## Sus scrofa NCK2 (Cytoplasmic protein)

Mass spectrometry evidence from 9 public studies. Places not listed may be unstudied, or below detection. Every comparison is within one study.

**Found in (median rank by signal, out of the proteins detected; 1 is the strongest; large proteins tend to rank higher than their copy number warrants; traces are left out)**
- pancreatic ductal organoids — rank 2200 of 8300 (1 study)
- lung — rank 1700 of 4600 (1 study)
- pancreas — rank 2300 of 6500 (2 studies)
- stomach fundus — rank 1500 of 2400 (1 study)
- stomach pylorus — rank 1900 of 3000 (1 study)
- lung — rank 3100 of 6100 (1 study)
- caudate nucleus — rank 3500 of 5100 (1 study)
- liver — rank 3800 of 5600 (1 study)
- anterior pituitary cells — rank 4100 of 6400 (1 study)